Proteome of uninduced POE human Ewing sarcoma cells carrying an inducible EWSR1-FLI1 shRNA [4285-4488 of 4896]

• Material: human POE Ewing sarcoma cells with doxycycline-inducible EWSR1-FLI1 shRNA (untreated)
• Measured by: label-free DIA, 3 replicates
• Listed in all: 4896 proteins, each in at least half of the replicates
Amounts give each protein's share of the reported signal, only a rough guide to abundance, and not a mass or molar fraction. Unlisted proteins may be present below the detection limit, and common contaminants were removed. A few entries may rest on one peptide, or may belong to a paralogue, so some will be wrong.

• MAP1LC3A, Microtubule-associated protein 1 light chain 3 alpha — 5.2 ppm
• PIP4K2A, Phosphatidylinositol 5-phosphate 4-kinase type-2 alpha — 5.2 ppm
• LSM8, U6 snRNA-associated Sm-like protein LSm8 — 5.2 ppm
• RTN4IP1, NAD(P)H oxidoreductase RTN4IP1, mitochondrial — 5.2 ppm
• SRGAP1, SLIT-ROBO Rho GTPase-activating protein 1 — 5.2 ppm
• USP3, Ubiquitin carboxyl-terminal hydrolase 3 — 5.2 ppm
• FBXW2, F-box/WD repeat-containing protein 2 — 5.2 ppm
• PSME3IP1, PSME3-interacting protein — 5.2 ppm
• SLC43A2, Large neutral amino acids transporter small subunit 4 — 5.2 ppm
• SFXN4, Sideroflexin-4 — 5.2 ppm
• RRP15, RRP15-like protein — 5.2 ppm
• GABARAPL1, Gamma-aminobutyric acid receptor-associated protein-like 1 — 5.2 ppm
• PALS1, Protein PALS1 — 5.2 ppm
• GDE1, Glycerophosphodiester phosphodiesterase 1 — 5.2 ppm
• SLAIN1, SLAIN motif-containing protein 1 — 5.1 ppm
• CASK, Peripheral plasma membrane protein CASK — 5.1 ppm
• GMPR, GMP reductase 1 — 5.1 ppm
• TERF2IP, Telomeric repeat-binding factor 2-interacting protein 1 — 5.1 ppm
• NOM1, Nucleolar MIF4G domain-containing protein 1 — 5.1 ppm
• BCR, Breakpoint cluster region protein — 5.1 ppm
• LBH, Protein LBH — 5.1 ppm
• R3HDM1, R3H domain-containing protein 1 — 5.1 ppm
• PRKCD, Protein kinase C delta type — 5 ppm
• CCDC136, Coiled-coil domain-containing protein 136 — 5 ppm
• PLEKHG3, Pleckstrin homology domain-containing family G member 3 — 5 ppm
• EP300, Histone acetyltransferase p300 — 5 ppm
• ALX4, Homeobox protein aristaless-like 4 — 5 ppm
• MYO5B, Unconventional myosin-Vb — 5 ppm
• RAP2C, Ras-related protein Rap-2c — 4.9 ppm
• ZFPL1, Zinc finger protein-like 1 — 4.9 ppm
• DENND5A, DENN domain-containing protein 5A — 4.9 ppm
• KAT2B, Histone acetyltransferase KAT2B — 4.9 ppm
• PBX1, Pre-B-cell leukemia transcription factor 1 — 4.9 ppm
• EI24, Etoposide-induced protein 2.4 homolog — 4.9 ppm
• LAMTOR3, Ragulator complex protein LAMTOR3 — 4.9 ppm
• ABI2, Abl interactor 2 — 4.9 ppm
• DAB2IP, Disabled homolog 2-interacting protein — 4.9 ppm
• TLE5, TLE family member 5 — 4.8 ppm
• RBFOX2, RNA binding protein fox-1 homolog 2 — 4.8 ppm
• TSSC4, U5 small nuclear ribonucleoprotein TSSC4 — 4.8 ppm
• ABL1, Tyrosine-protein kinase ABL1 — 4.8 ppm
• HAX1, HCLS1-associated protein X-1 — 4.8 ppm
• PTPN7, Tyrosine-protein phosphatase non-receptor type 7 — 4.8 ppm
• DDAH1, N(G),N(G)-dimethylarginine dimethylaminohydrolase 1 — 4.8 ppm
• INA, Alpha-internexin — 4.8 ppm
• KATNAL1, Katanin p60 ATPase-containing subunit A-like 1 — 4.8 ppm
• UBE2J1, Ubiquitin-conjugating enzyme E2 J1 — 4.7 ppm
• VEZT, Vezatin — 4.7 ppm
• SCD5, Stearoyl-CoA desaturase 5 — 4.7 ppm
• LYRM4, LYR motif-containing protein 4 — 4.7 ppm
• RPAP1, RNA polymerase II-associated protein 1 — 4.7 ppm
• CDK17, Cyclin-dependent kinase 17 — 4.7 ppm
• NRF1, Nuclear respiratory factor 1 — 4.7 ppm
• VTI1A, Vesicle transport through interaction with t-SNAREs homolog 1A — 4.7 ppm
• CCNDBP1, Cyclin-D1-binding protein 1 — 4.7 ppm
• STARD7, StAR-related lipid transfer protein 7, mitochondrial — 4.7 ppm
• CCDC97, Coiled-coil domain-containing protein 97 — 4.7 ppm
• IL1RL1, Interleukin-1 receptor-like 1 — 4.7 ppm
• AGAP3, Arf-GAP with GTPase, ANK repeat and PH domain-containing protein 3 — 4.7 ppm
• STEAP1, STEAP1 protein — 4.7 ppm
• DHRS1, Dehydrogenase/reductase SDR family member 1 — 4.7 ppm
• CP, Ceruloplasmin — 4.7 ppm
• TDP2, Tyrosyl-DNA phosphodiesterase 2 — 4.7 ppm
• NRAS, GTPase NRas — 4.6 ppm
• YIPF5, Protein YIPF5 — 4.6 ppm
• PHYKPL, 5-phosphohydroxy-L-lysine phospho-lyase — 4.6 ppm
• SMAD2, Mothers against decapentaplegic homolog 2 — 4.6 ppm
• SLC35B1, Solute carrier family 35 member B1 — 4.6 ppm
• ABCC9, ATP-binding cassette sub-family C member 9 — 4.6 ppm
• FLRT2, Leucine-rich repeat transmembrane protein FLRT2 — 4.6 ppm
• NKAP, NF-kappa-B-activating protein — 4.6 ppm
• ADAMTS4, A disintegrin and metalloproteinase with thrombospondin motifs 4 — 4.5 ppm
• ORC1, Origin recognition complex subunit 1 — 4.5 ppm
• PECR, Peroxisomal trans-2-enoyl-CoA reductase — 4.5 ppm
• LEPR, Leptin receptor — 4.5 ppm
• P3H3, Prolyl 3-hydroxylase 3 — 4.5 ppm
• MANBA, Beta-mannosidase — 4.5 ppm
• OTULIN, Ubiquitin thioesterase otulin — 4.5 ppm
• NRM, Nurim — 4.5 ppm
• FSAF1, 40S small subunit processome assembly factor 1 — 4.5 ppm
• ERC2, ERC protein 2 — 4.5 ppm
• MT-CO3, Cytochrome c oxidase subunit 3 — 4.5 ppm
• UQCC2, Ubiquinol-cytochrome c reductase complex assembly factor 2 — 4.5 ppm
• NMNAT1, Nicotinamide/nicotinic acid mononucleotide adenylyltransferase 1 — 4.5 ppm
• COQ7, NADPH-dependent 3-demethoxyubiquinone 3-hydroxylase, mitochondrial — 4.5 ppm
• NME7, Nucleoside diphosphate kinase homolog 7 — 4.4 ppm
• AGPAT5, 1-acyl-sn-glycerol-3-phosphate acyltransferase epsilon — 4.4 ppm
• ZNF706, Zinc finger protein 706 — 4.4 ppm
• WLS, Protein wntless homolog — 4.4 ppm
• APTX, Aprataxin — 4.4 ppm
• MRPS24, Small ribosomal subunit protein uS3m — 4.4 ppm
• GSTA2, Glutathione S-transferase A2 — 4.4 ppm
• C19orf53, Leydig cell tumor 10 kDa protein homolog — 4.4 ppm
• LYZ, Lysozyme C — 4.4 ppm
• FADS3, Fatty acid desaturase 3 — 4.4 ppm
• ARHGAP31, Rho GTPase-activating protein 31 — 4.3 ppm
• PIP4P1, Type 1 phosphatidylinositol 4,5-bisphosphate 4-phosphatase — 4.3 ppm
• MTFP1, Mitochondrial fission process protein 1 — 4.3 ppm
• INO80, Chromatin-remodeling ATPase INO80 — 4.3 ppm
• EML1, Echinoderm microtubule-associated protein-like 1 — 4.3 ppm
• WNT5A, Protein Wnt-5a — 4.3 ppm
• CGNL1, Cingulin-like protein 1 — 4.3 ppm
• SPC25, Kinetochore protein Spc25 — 4.3 ppm
• IREB2, Iron-responsive element-binding protein 2 — 4.3 ppm
• SETD1A, Histone-lysine N-methyltransferase SETD1A — 4.2 ppm
• NSRP1, Nuclear speckle splicing regulatory protein 1 — 4.2 ppm
• MED15, Mediator of RNA polymerase II transcription subunit 15 — 4.2 ppm
• TFDP1, Transcription factor Dp-1 — 4.2 ppm
• TIMM22, Mitochondrial import inner membrane translocase subunit Tim22 — 4.2 ppm
• VAMP2, Vesicle-associated membrane protein 2 — 4.2 ppm
• STAG2, Cohesin subunit SA-2 — 4.2 ppm
• MDK, Midkine — 4.2 ppm
• PCDHA13, Protocadherin alpha-13 — 4.2 ppm
• CORO1A, Coronin-1A — 4.2 ppm
• STRA6, Receptor for retinol uptake STRA6 — 4.2 ppm
• SSBP3, Single-stranded DNA-binding protein 3 — 4.1 ppm
• NOTCH2, Neurogenic locus notch homolog protein 2 — 4.1 ppm
• HOOK1, Protein Hook homolog 1 — 4.1 ppm
• PHRF1, PHD and RING finger domain-containing protein 1 — 4.1 ppm
• ROR2, Tyrosine-protein kinase transmembrane receptor ROR2 — 4.1 ppm
• CRIPT, Cysteine-rich PDZ-binding protein — 4.1 ppm
• TRIM71, E3 ubiquitin-protein ligase TRIM71 — 4.1 ppm
• THSD4, Thrombospondin type-1 domain-containing protein 4 — 4 ppm
• TPD52, Tumor protein D52 — 4 ppm
• EHBP1L1, EH domain-binding protein 1-like protein 1 — 4 ppm
• BRD1, Bromodomain-containing protein 1 — 4 ppm
• TRIOBP, TRIO and F-actin-binding protein — 4 ppm
• BRMS1, Breast cancer metastasis-suppressor 1 — 4 ppm
• HSD17B7, 3-keto-steroid reductase/17-beta-hydroxysteroid dehydrogenase 7 — 4 ppm
• PALM, Paralemmin-1 — 4 ppm
• SP1, Transcription factor Sp1 — 4 ppm
• UNC13B, Protein unc-13 homolog B — 4 ppm
• CLN3, Battenin — 4 ppm
• BAIAP2, BAR/IMD domain-containing adapter protein 2 — 3.9 ppm
• L2HGDH, L-2-hydroxyglutarate dehydrogenase, mitochondrial — 3.9 ppm
• CAB39L, Calcium-binding protein 39-like — 3.9 ppm
• MAPRE2, Microtubule-associated protein RP/EB family member 2 — 3.9 ppm
• DEGS1, Sphingolipid delta(4)-desaturase DES1 — 3.9 ppm
• PATJ, InaD-like protein — 3.9 ppm
• CLIC5, Chloride intracellular channel protein 5 — 3.9 ppm
• BCL2, Apoptosis regulator Bcl-2 — 3.9 ppm
• GPATCH11, G patch domain-containing protein 11 — 3.9 ppm
• COMMD7, COMM domain-containing protein 7 — 3.9 ppm
• HKDC1, Hexokinase HKDC1 — 3.9 ppm
• PCOLCE, Procollagen C-endopeptidase enhancer 1 — 3.9 ppm
• MTX3, Metaxin-3 — 3.9 ppm
• TMEM256, Transmembrane protein 256 — 3.9 ppm
• COX20, Cytochrome c oxidase assembly protein COX20, mitochondrial — 3.9 ppm
• LSM6, U6 snRNA-associated Sm-like protein LSm6 — 3.8 ppm
• TAF7, Transcription initiation factor TFIID subunit 7 — 3.8 ppm
• TIMM13, Mitochondrial import inner membrane translocase subunit Tim13 — 3.8 ppm
• DYNLT1, Dynein light chain Tctex-type 1 — 3.8 ppm
• ZNF710, Zinc finger protein 710 — 3.8 ppm
• ZSCAN20, Zinc finger and SCAN domain-containing protein 20 — 3.8 ppm
• DCTD, Deoxycytidylate deaminase — 3.8 ppm
• TOX4, TOX high mobility group box family member 4 — 3.8 ppm
• APC, Adenomatous polyposis coli protein — 3.8 ppm
• RAI1, Retinoic acid-induced protein 1 — 3.8 ppm
• CRTC3, CREB-regulated transcription coactivator 3 — 3.8 ppm
• PLXNB3, Plexin-B3 — 3.7 ppm
• FCSK, L-fucose kinase — 3.7 ppm
• ATP2B3, Plasma membrane calcium-transporting ATPase 3 — 3.7 ppm
• STXBP4, Syntaxin-binding protein 4 — 3.7 ppm
• EZH1, Histone-lysine N-methyltransferase EZH1 — 3.7 ppm
• ARF3, ADP-ribosylation factor 3 — 3.7 ppm
• MBNL1, Muscleblind-like protein 1 — 3.7 ppm
• SYNPO, Synaptopodin — 3.7 ppm
• SPP2, Secreted phosphoprotein 24 — 3.7 ppm
• PJA2, E3 ubiquitin-protein ligase Praja-2 — 3.7 ppm
• GTF2IRD1, General transcription factor II-I repeat domain-containing protein 1 — 3.6 ppm
• NDUFAF2, NADH dehydrogenase [ubiquinone] 1 alpha subcomplex assembly factor 2 — 3.6 ppm
• PIK3C2B, Phosphatidylinositol 4-phosphate 3-kinase C2 domain-containing subunit beta — 3.6 ppm
• WASHC2A, WASH complex subunit 2A — 3.6 ppm
• YIPF6, Protein YIPF6 — 3.6 ppm
• ABCB8, Mitochondrial potassium channel ATP-binding subunit — 3.6 ppm
• MTERF3, Transcription termination factor 3, mitochondrial — 3.6 ppm
• ATF7, Cyclic AMP-dependent transcription factor ATF-7 — 3.6 ppm
• MYL12A, Myosin regulatory light chain 12A — 3.6 ppm
• SUCO, SUN domain-containing ossification factor — 3.6 ppm
• PRKD1, Serine/threonine-protein kinase D1 — 3.6 ppm
• TMA7, Translation machinery-associated protein 7 — 3.6 ppm
• FHL5, Four and a half LIM domains protein 5 — 3.6 ppm
• PSD4, PH and SEC7 domain-containing protein 4 — 3.6 ppm
• RNF2, E3 ubiquitin-protein ligase RING2 — 3.6 ppm
• ZDHHC18, Palmitoyltransferase ZDHHC18 — 3.6 ppm
• COMMD1, COMM domain-containing protein 1 — 3.6 ppm
• SMUG1, Single-strand selective monofunctional uracil DNA glycosylase — 3.6 ppm
• SH3BGRL, Adapter SH3BGRL — 3.6 ppm
• TTI2, TELO2-interacting protein 2 — 3.5 ppm
• COX7B, Cytochrome c oxidase subunit 7B, mitochondrial — 3.5 ppm
• RNF138, E3 ubiquitin-protein ligase RNF138 — 3.5 ppm
• FAM114A1, Protein NOXP20 — 3.5 ppm
• DNASE2, Deoxyribonuclease-2-alpha — 3.5 ppm
• MOCS3, Adenylyltransferase and sulfurtransferase MOCS3 — 3.5 ppm
• QSOX1, Sulfhydryl oxidase 1 — 3.5 ppm
• ZNF24, Zinc finger protein 24 — 3.5 ppm
• GLTP, Glycolipid transfer protein — 3.5 ppm
• PLXNA2, Plexin-A2 — 3.5 ppm
• ATP4A, Potassium-transporting ATPase alpha chain 1 — 3.5 ppm
• CYSTM1, Cysteine-rich and transmembrane domain-containing protein 1 — 3.5 ppm
• BNIP2, BCL2/adenovirus E1B 19 kDa protein-interacting protein 2 — 3.5 ppm
• CENPB, Major centromere autoantigen B — 3.4 ppm
• ATP5IF1, ATPase inhibitor, mitochondrial — 3.4 ppm
• HDAC3, Histone deacetylase 3 — 3.4 ppm